Title: Na(+)/H(+) exchange regulatory cofactor NHE-RF1 (NHERF1), Macaca fascicularis

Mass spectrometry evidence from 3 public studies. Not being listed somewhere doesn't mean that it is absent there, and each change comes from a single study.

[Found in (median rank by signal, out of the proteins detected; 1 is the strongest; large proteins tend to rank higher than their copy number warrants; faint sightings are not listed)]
- spinal cord | rank 600 of 5200 (1 study)
- cerebral cortex | rank 670 of 5300 (1 study)
- liver | rank 1500 of 4300 (1 study)

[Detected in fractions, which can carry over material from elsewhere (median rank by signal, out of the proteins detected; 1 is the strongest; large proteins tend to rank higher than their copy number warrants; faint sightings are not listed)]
- cerebral cortex, synaptosomes | rank 240 of 7900 (1 study)